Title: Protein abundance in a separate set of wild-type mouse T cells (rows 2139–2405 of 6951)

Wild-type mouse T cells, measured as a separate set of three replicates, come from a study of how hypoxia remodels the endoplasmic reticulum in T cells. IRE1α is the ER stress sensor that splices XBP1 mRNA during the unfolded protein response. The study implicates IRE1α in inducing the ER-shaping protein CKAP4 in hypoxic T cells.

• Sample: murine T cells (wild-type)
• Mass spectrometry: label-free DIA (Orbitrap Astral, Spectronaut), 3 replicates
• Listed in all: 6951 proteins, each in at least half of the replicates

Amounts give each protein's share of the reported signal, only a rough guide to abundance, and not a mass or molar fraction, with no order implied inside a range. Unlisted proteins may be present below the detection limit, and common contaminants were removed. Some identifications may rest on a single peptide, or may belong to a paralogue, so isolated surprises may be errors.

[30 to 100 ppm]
• Aaas (Aladin) [P58742]
• Aarsd1 (Alanyl-tRNA editing protein Aarsd1) [Q3THG9]
• Acad8 (Isobutyryl-CoA dehydrogenase, mitochondrial) [Q9D7B6]
• Acyp1 (Acylphosphatase-1) [P56376]
• Adnp (Activity-dependent neuroprotector homeobox protein) [Q9Z103]
• Ado (2-aminoethanethiol dioxygenase) [Q6PDY2]
• Agfg2 (Arf-GAP domain and FG repeat-containing protein 2) [Q80WC7]
• Akap13 (A-kinase anchor protein 13) [E9Q394]
• Anapc10 (Anaphase-promoting complex subunit 10) [Q8K2H6]
• Ap2a2 (AP-2 complex subunit alpha-2) [P17427]
• Ap3b1 (AP-3 complex subunit beta-1) [Q9Z1T1]
• Apaf1 (Apoptotic protease-activating factor 1) [O88879]
• Armc6 (Armadillo repeat-containing protein 6) [Q8BNU0]
• Atp11b (Phospholipid-transporting ATPase IF) [Q6DFW5]
• Atp6v1f (V-type proton ATPase subunit F) [Q9D1K2]
• B4galt1 (Beta-1,4-galactosyltransferase 1) [P15535]
• Babam2 (BRISC and BRCA1-A complex member 2) [Q8K3W0]
• Bcl7b (B-cell CLL/lymphoma 7 protein family member B) [Q921K9]
• Bcl7c (B-cell CLL/lymphoma 7 protein family member C) [O08664]
• Bles03 (UPF0696 protein C11orf68 homolog) [Q8VD62]
• Brox (BRO1 domain-containing protein BROX) [Q8K2Q7]
• Bud13 (BUD13 homolog) [Q8R149]
• Camk2d (Calcium/calmodulin-dependent protein kinase type II subunit delta) [Q6PHZ2]
• Ccdc124 (Coiled-coil domain-containing protein 124) [Q9D8X2]
• Ccdc6 (Coiled-coil domain-containing protein 6) [D3YZP9]
• Ccnb1 (G2/mitotic-specific cyclin-B1) [P24860]
• Cd2 (T-cell surface antigen CD2) [P08920]
• Cd3d (T-cell surface glycoprotein CD3 delta chain) [P04235]
• Cd3g (T-cell surface glycoprotein CD3 gamma chain) [P11942]
• Cd48 (CD48 antigen) [P18181]
• Cdk13 (Cyclin-dependent kinase 13) [Q69ZA1]
• Cdk4 (Cyclin-dependent kinase 4) [P30285]
• Cdkn2aip (CDKN2A-interacting protein) [Q8BI72]
• Cep76 (Centrosomal protein of 76 kDa) [Q0VEJ0]
• Cggbp1 (CGG triplet repeat-binding protein 1) [Q8BHG9]
• Chaf1a (Chromatin assembly factor 1 subunit A) [Q9QWF0]
• Chmp2a (Charged multivesicular body protein 2a) [Q9DB34]
• Chmp3 (Charged multivesicular body protein 3) [Q9CQ10]
• Chrac1 (Chromatin accessibility complex protein 1) [Q9JKP8]
• Cip2a (Protein CIP2A) [Q8BWY9]
• Cog2 (Conserved oligomeric Golgi complex subunit 2) [Q921L5]
• Commd2 (COMM domain-containing protein 2) [Q8BXC6]
• Comt (Catechol O-methyltransferase) [O88587]
• Cops5 (COP9 signalosome complex subunit 5) [O35864]
• Cox5b (Cytochrome c oxidase subunit 5B, mitochondrial) [P19536]
• Cryz (Quinone oxidoreductase) [P47199]
• Csnk1d (Casein kinase I isoform delta) [Q9DC28]
• Ctdp1 (RNA polymerase II subunit A C-terminal domain phosphatase) [Q7TSG2]
• Ctps2 (CTP synthase 2) [P70303]
• Ctr9 (RNA polymerase-associated protein CTR9 homolog) [Q62018]
• Ctsb (Cathepsin B) [P10605]
• Cul1 (Cullin-1) [Q9WTX6]
• Cul5 (Cullin-5) [Q9D5V5]
• Dck (Deoxycytidine kinase) [P43346]
• Ddx20 (Probable ATP-dependent RNA helicase DDX20) [Q9JJY4]
• Decr1 (2,4-dienoyl-CoA reductase [(3E)-enoyl-CoA-producing], mitochondrial) [Q9CQ62]
• Degs1 (Sphingolipid delta(4)-desaturase DES1) [O09005]
• Dennd6a (Protein DENND6A) [Q8BH65]
• Dgcr8 (Microprocessor complex subunit DGCR8) [Q9EQM6]
• Dhrs4 (Dehydrogenase/reductase SDR family member 4) [Q99LB2]
• Dhx36 (ATP-dependent DNA/RNA helicase DHX36) [Q8VHK9]
• Dis3 (Exosome complex exonuclease RRP44) [Q9CSH3]
• Dnajb4 (DnaJ homolog subfamily B member 4) [Q9D832]
• Dnajc24 (DnaJ homolog subfamily C member 24) [Q91ZF0]
• Dnajc3 (DnaJ homolog subfamily C member 3) [Q91YW3]
• Dock10 (Dedicator of cytokinesis protein 10) [Q8BZN6]
• Eif4e3 (Eukaryotic translation initiation factor 4E type 3) [Q9DBB5]
• Elmod2 (ELMO domain-containing protein 2) [Q8BGF6]
• Emg1 (Ribosomal RNA small subunit methyltransferase NEP1) [O35130]
• Epb41 (Protein 4.1) [P48193]
• Etfdh (Electron transfer flavoprotein-ubiquinone oxidoreductase, mitochondrial) [Q921G7]
• Exosc10 (Exosome complex component 10) [P56960]
• Exosc3 (Exosome complex component RRP40) [Q7TQK4]
• Exosc7 (Exosome complex exonuclease RRP42) [Q9D0M0]
• Fah (Fumarylacetoacetase) [P35505]
• Faim (Fas apoptotic inhibitory molecule 1) [Q9WUD8]
• Fam136a (Protein FAM136A) [Q9CR98]
• Fam50a (Protein FAM50A) [Q9WV03]
• Fdxr (NADPH:adrenodoxin oxidoreductase, mitochondrial) [Q61578]
• Gale (UDP-glucose 4-epimerase) [Q8R059]
• Gga1 (ADP-ribosylation factor-binding protein GGA1) [Q8R0H9]
• Ggct (Gamma-glutamylcyclotransferase) [Q9D7X8]
• Git2 (ARF GTPase-activating protein GIT2) [Q9JLQ2]
• Glyr1 (Cytokine-like nuclear factor N-PAC) [Q922P9]
• Gng5 (Guanine nucleotide-binding protein G(I)/G(S)/G(O) subunit gamma-5) [Q80SZ7]
• Golga4 (Golgin subfamily A member 4) [Q91VW5]
• Grap (GRB2-related adapter protein) [Q9CX99]
• Gsk3b (Glycogen synthase kinase-3 beta) [Q9WV60]
• Gtf2e1 (General transcription factor IIE subunit 1) [Q9D0D5]
• Gtpbp4 (GTP-binding protein 4) [Q99ME9]
• H1-2 (Histone H1.2) [P15864]
• Htra2 (Serine protease HTRA2, mitochondrial) [Q9JIY5]
• Ifitm2 (Interferon-induced transmembrane protein 2) [Q99J93]
• Imp4 (U3 small nucleolar ribonucleoprotein protein IMP4) [Q8VHZ7]
• Inpp5b (Type II inositol 1,4,5-trisphosphate 5-phosphatase) [Q8K337]
• Inppl1 (Phosphatidylinositol 3,4,5-trisphosphate 5-phosphatase 2) [Q6P549]
• Ipo11 (Importin-11) [Q8K2V6]
• Isoc2a (Isochorismatase domain-containing protein 2A) [P85094]
• Isy1 (Pre-mRNA-splicing factor ISY1 homolog) [Q69ZQ2]
• Jpt2 (Jupiter microtubule associated homolog 2) [Q6PGH2]
• Kdm1a (Lysine-specific histone demethylase 1A) [Q6ZQ88]
• Kri1 (Protein KRI1 homolog) [Q8VDQ9]
• Lage3 (EKC/KEOPS complex subunit Lage3) [Q9CR70]
• Larp7 (La-related protein 7) [Q05CL8]
• Ldhb (L-lactate dehydrogenase B chain) [P16125]
• Lgals3bp (Galectin-3-binding protein) [Q07797]
• Lsm1 (U6 snRNA-associated Sm-like protein LSm1) [Q8VC85]
• Ltv1 (Protein LTV1 homolog) [Q6NSQ7]
• Man2a1 (Alpha-mannosidase 2) [P27046]
• Man2b1 (Lysosomal alpha-mannosidase) [O09159]
• Mapkapk3 (MAP kinase-activated protein kinase 3) [Q3UMW7]
• Mbd2 (Methyl-CpG-binding domain protein 2) [Q9Z2E1]
• Mbd3 (Methyl-CpG-binding domain protein 3) [Q9Z2D8]
• Mecr (Enoyl-[acyl-carrier-protein] reductase, mitochondrial) [Q9DCS3]
• Mia3 (Transport and Golgi organization protein 1 homolog) [Q8BI84]
• Mre11 (Double-strand break repair protein MRE11) [Q61216]
• Mrps11 (Small ribosomal subunit protein uS11m) [Q9DCA2]
• Myd88 (Myeloid differentiation primary response protein MyD88) [P22366]
• Naa40 (N-alpha-acetyltransferase 40) [Q8VE10]
• Naxd (ATP-dependent (S)-NAD(P)H-hydrate dehydratase) [Q9CZ42]
• Nbeal2 (Neurobeachin-like protein 2) [Q6ZQA0]
• Ncapd2 (Condensin complex subunit 1) [Q8K2Z4]
• Ncoa5 (Nuclear receptor coactivator 5) [Q91W39]
• Ndufaf5 (Arginine-hydroxylase NDUFAF5, mitochondrial) [A2APY7]
• Ndufs2 (NADH dehydrogenase [ubiquinone] iron-sulfur protein 2, mitochondrial) [Q91WD5]
• Nelfa (Negative elongation factor A) [Q8BG30]
• Nelfb (Negative elongation factor B) [Q8C4Y3]
• Nelfcd (Negative elongation factor D) [Q922L6]
• Nemf (Ribosome quality control complex subunit NEMF) [Q8CCP0]
• Nfatc2ip (NFATC2-interacting protein) [O09130]
• Nfyb (Nuclear transcription factor Y subunit beta) [P63139]
• Nipsnap1 (Protein NipSnap homolog 1) [O55125]
• Nmral1 (NmrA-like family domain-containing protein 1) [Q8K2T1]
• Nob1 (RNA-binding protein NOB1) [Q8BW10]
• Nomo1 (BOS complex subunit NOMO1) [Q6GQT9]
• Nrf1 (Nuclear respiratory factor 1) [Q9WU00]
• Nsa2 (Ribosome biogenesis protein NSA2 homolog) [Q9CR47]
• Nudt16 (U8 snoRNA-decapping enzyme) [Q6P3D0]
• Nudt16l1 (Tudor-interacting repair regulator protein) [Q8VHN8]
• Nudt3 (Diphosphoinositol polyphosphate phosphohydrolase 1) [Q9JI46]
• Nup107 (Nuclear pore complex protein Nup107) [Q8BH74]
• Opa1 (Dynamin-like GTPase OPA1, mitochondrial) [P58281]
• Otud4 (OTU domain-containing protein 4) [B2RRE7]
• Papss1 (Bifunctional 3'-phosphoadenosine 5'-phosphosulfate synthase 1) [Q60967]
• Parn (Poly(A)-specific ribonuclease PARN) [Q8VDG3]
• Parp1 (Poly [ADP-ribose] polymerase 1) [P11103]
• Pcyt1a (Choline-phosphate cytidylyltransferase A) [P49586]
• Pdk1 ([Pyruvate dehydrogenase (acetyl-transferring)] kinase isozyme 1, mitochondrial) [Q8BFP9]
• Pdpk1 (3-phosphoinositide-dependent protein kinase 1) [Q9Z2A0]
• Pdxp (Chronophin) [P60487]
• Pex14 (Peroxisomal membrane protein PEX14) [Q9R0A0]
• Phf20 (PHD finger protein 20) [Q8BLG0]
• Pik3cd (Phosphatidylinositol 4,5-bisphosphate 3-kinase catalytic subunit delta isoform) [O35904]
• Pitpnc1 (Cytoplasmic phosphatidylinositol transfer protein 1) [Q8K4R4]
• Plekho2 (Pleckstrin homology domain-containing family O member 2) [Q8K124]
• Plk1 (Serine/threonine-protein kinase PLK1) [Q07832]
• Pmpca (Mitochondrial-processing peptidase subunit alpha) [Q9DC61]
• Pnpo (Pyridoxine-5'-phosphate oxidase) [Q91XF0]
• Poldip3 (Polymerase delta-interacting protein 3) [Q8BG81]
• Por (NADPH--cytochrome P450 reductase) [P37040]
• Ppil3 (Peptidyl-prolyl cis-trans isomerase-like 3) [Q9D6L8]
• Ppm1a (Protein phosphatase 1A) [P49443]
• Ppp1r8 (Nuclear inhibitor of protein phosphatase 1) [Q8R3G1]
• Ppp4r2 (Serine/threonine-protein phosphatase 4 regulatory subunit 2) [Q0VGB7]
• Ppp4r3a (Serine/threonine-protein phosphatase 4 regulatory subunit 3A) [Q6P2K6]
• Prim1 (DNA primase small subunit) [P20664]
• Prkar2a (cAMP-dependent protein kinase type II-alpha regulatory subunit) [P12367]
• Prkar2b (cAMP-dependent protein kinase type II-beta regulatory subunit) [P31324]
• Prkrip1 (PRKR-interacting protein 1) [Q9CWV6]
• Prmt3 (Protein arginine N-methyltransferase 3) [Q922H1]
• Prpf3 (U4/U6 small nuclear ribonucleoprotein Prp3) [Q922U1]
• Prpf38b (Pre-mRNA-splicing factor 38B) [Q80SY5]
• Prrc2a (Protein PRRC2A) [Q7TSC1]
• Ptgr2 (Prostaglandin reductase 2) [Q8VDQ1]
• Ptpn23 (Tyrosine-protein phosphatase non-receptor type 23) [Q6PB44]
• Pus7 (Pseudouridylate synthase 7 homolog) [Q91VU7]
• Pwp1 (Periodic tryptophan protein 1 homolog) [Q99LL5]
• Pyhin1 (Pyrin and HIN domain-containing protein 1) [Q8BV49]
• Q1RMK2
• Q3TQI7 (Splicing factor C9orf78 homolog)
• Q8K039 (Uncharacterized protein KIAA1143 homolog)
• Rabep2 (Rab GTPase-binding effector protein 2) [Q91WG2]
• Rabl6 (Rab-like protein 6) [Q5U3K5]
• Rbck1 (RanBP-type and C3HC4-type zinc finger-containing protein 1) [Q9WUB0]
• Rbm38 (RNA-binding protein 38) [Q62176]
• Rbm4 (RNA-binding protein 4) [Q8C7Q4]
• Rbm42 (RNA-binding protein 42) [Q91V81]
• Rbm7 (RNA-binding protein 7) [Q9CQT2]
• Rbms1 (RNA-binding motif, single-stranded-interacting protein 1) [Q91W59]
• Rbmx (RNA-binding motif protein, X chromosome) [Q9WV02]
• Rcn3 (Reticulocalbin-3) [Q8BH97]
• Riox1 (Ribosomal oxygenase 1) [Q9JJF3]
• Rpe (Ribulose-phosphate 3-epimerase) [Q8VEE0]
• Rpp30 (Ribonuclease P protein subunit p30) [O88796]
• Rpusd2 (Pseudouridylate synthase RPUSD2) [Q149F1]
• Rrp7a (Ribosomal RNA-processing protein 7 homolog A) [Q9D1C9]
• Rsrc2 (Arginine/serine-rich coiled-coil protein 2) [A2RTL5]
• Rtf1 (RNA polymerase-associated protein RTF1 homolog) [A2AQ19]
• Runx3 (Runt-related transcription factor 3) [Q64131]
• Sap30 (Histone deacetylase complex subunit SAP30) [O88574]
• Sbds (Ribosome maturation protein SBDS) [P70122]
• Sdcbp (Syntenin-1) [O08992]
• Sec23a (Protein transport protein Sec23A) [Q01405]
• Sephs2 (Selenide, water dikinase 2) [P97364]
• Sigirr (Single Ig IL-1-related receptor) [Q9JLZ8]
• Sil1 (Nucleotide exchange factor SIL1) [Q9EPK6]
• Skic3 (Superkiller complex protein 3) [F8VPK0]
• Slc25a1 (Tricarboxylate transport protein, mitochondrial) [Q8JZU2]
• Smn1 (Survival motor neuron protein) [P97801]
• Snap29 (Synaptosomal-associated protein 29) [Q9ERB0]
• Snrpe (Small nuclear ribonucleoprotein E) [P62305]
• Srbd1 (S1 RNA-binding domain-containing protein 1) [Q497V5]
• Srgap2 (SLIT-ROBO Rho GTPase-activating protein 2) [Q91Z67]
• Srp14 (Signal recognition particle 14 kDa protein) [P16254]
• Strip1 (Striatin-interacting protein 1) [Q8C079]
• Strn (Striatin) [O55106]
• Strn3 (Striatin-3) [Q9ERG2]
• Strn4 (Striatin-4) [P58404]
• Stt3b (Dolichyl-diphosphooligosaccharide--protein glycosyltransferase subunit STT3B) [Q3TDQ1]
• Swap70 (Switch-associated protein 70) [Q6A028]
• Syap1 (Synapse-associated protein 1) [Q9D5V6]
• Syf2 (Pre-mRNA-splicing factor SYF2) [Q9D198]
• Synrg (Synergin gamma) [Q5SV85]
• Taf1 (Transcription initiation factor TFIID subunit 1) [Q80UV9]
• Tbcc (Tubulin-specific chaperone C) [Q8VCN9]
• Thoc2 (THO complex subunit 2) [B1AZI6]
• Thoc3 (THO complex subunit 3) [Q8VE80]
• Thoc7 (THO complex subunit 7 homolog) [Q7TMY4]
• Tipin (TIMELESS-interacting protein) [Q91WA1]
• Tkfc (Triokinase/FMN cyclase) [Q8VC30]
• Tle3 (Transducin-like enhancer protein 3) [Q08122]
• Tmed2 (Transmembrane emp24 domain-containing protein 2) [Q9R0Q3]
• Tmem263 (Transmembrane protein 263) [Q9DAM7]
• Tnfaip8l2 (Tumor necrosis factor alpha-induced protein 8-like protein 2) [Q9D8Y7]
• Tnrc6b (Trinucleotide repeat-containing gene 6B protein) [Q8BKI2]
• Toe1 (Target of EGR1 protein 1) [Q9D2E2]
• Tradd (Tumor necrosis factor receptor type 1-associated DEATH domain protein) [Q3U0V2]
• Trmt6 (tRNA (adenine(58)-N(1))-methyltransferase non-catalytic subunit TRM6) [Q8CE96]
• Trnt1 (CCA tRNA nucleotidyltransferase 1, mitochondrial) [Q8K1J6]
• Tubb3 (Tubulin beta-3 chain) [Q9ERD7]
• Tubgcp2 (Gamma-tubulin complex component 2) [Q921G8]
• Tut4 (Terminal uridylyltransferase 4) [B2RX14]
• Txlna (Alpha-taxilin) [Q6PAM1]
• Txn2 (Thioredoxin, mitochondrial) [P97493]
• Ubr7 (Putative E3 ubiquitin-protein ligase UBR7) [Q8BU04]
• Ufd1 (Ubiquitin recognition factor in ER-associated degradation protein 1) [P70362]
• Unc119 (Protein unc-119 homolog A) [Q9Z2R6]
• Unc45a (Protein unc-45 homolog A) [Q99KD5]
• Uri1 (Unconventional prefoldin RPB5 interactor) [Q3TLD5]
• Utp15 (U3 small nucleolar RNA-associated protein 15 homolog) [Q8C7V3]
• Utp4 (U3 small nucleolar RNA-associated protein 4 homolog) [Q8R2N2]
• Vamp3 (Vesicle-associated membrane protein 3) [P63024]
• Vapb (Vesicle-associated membrane protein-associated protein B) [Q9QY76]
• Vma22 (Vacuolar ATPase assembly protein VMA22) [Q8VE99]
• Vps26a (Vacuolar protein sorting-associated protein 26A) [P40336]
• Vrk1 (Serine/threonine-protein kinase VRK1) [Q80X41]
• Vwa5a (von Willebrand factor A domain-containing protein 5A) [Q99KC8]
• Wdr4 (tRNA (guanine-N(7)-)-methyltransferase non-catalytic subunit WDR4) [Q9EP82]
• Wdr5 (WD repeat-containing protein 5) [P61965]
• Wdr55 (WD repeat-containing protein 55) [Q9CX97]
• Wdr74 (WD repeat-containing protein 74) [Q8VCG3]
• Wtap (Pre-mRNA-splicing regulator WTAP) [Q9ER69]
• Xrcc1 (DNA repair protein XRCC1) [Q60596]
• Ythdc1 (YTH domain-containing protein 1) [E9Q5K9]
• Zc3h4 (Zinc finger CCCH domain-containing protein 4) [Q6ZPZ3]
• Zmiz1 (Zinc finger MIZ domain-containing protein 1) [Q6P1E1]
• Znrd2 (Protein ZNRD2) [P56873]